# Target of myb1 like 2 membrane trafficking protein (TOM1L2), Equus caballus [ENSECAP00000017223]

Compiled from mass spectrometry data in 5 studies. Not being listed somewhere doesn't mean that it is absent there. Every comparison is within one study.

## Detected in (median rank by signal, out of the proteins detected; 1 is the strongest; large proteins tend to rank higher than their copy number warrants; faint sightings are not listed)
right ventricle; rank 1100 of 4600 (1 study)
left ventricle; rank 1100 of 4500 (1 study)
left atrium; rank 1300 of 3100 (3 studies, 1200 to 1800)
right atrium; rank 1500 of 3900 (2 studies, 1100 to 1800)
myofibroblasts; rank 1500 of 3200 (1 study)
superficial digital flexor tendon; rank 2200 of 4600 (1 study)
common digital extensor tendon; rank 2200 of 3800 (1 study)
deep digital flexor tendon; rank 2300 of 3900 (1 study)